## Probable amino acid-binding protein (PA3858), Pseudomonas aeruginosa

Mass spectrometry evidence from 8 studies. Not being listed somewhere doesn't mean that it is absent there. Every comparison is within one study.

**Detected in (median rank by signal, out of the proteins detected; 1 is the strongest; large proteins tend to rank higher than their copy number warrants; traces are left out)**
cultured cells: #1300 of 3500 (6 studies, 650 to 1500)
cultured cells (Pseudomonas aeruginosa with Pseudomonas phage WCHPA-P1): #1400 of 3400 (1 study)
cultured cells (Pseudomonas aeruginosa with Pseudomonas phage phiKZ): #1600 of 3000 (2 studies, 1500 to 1600)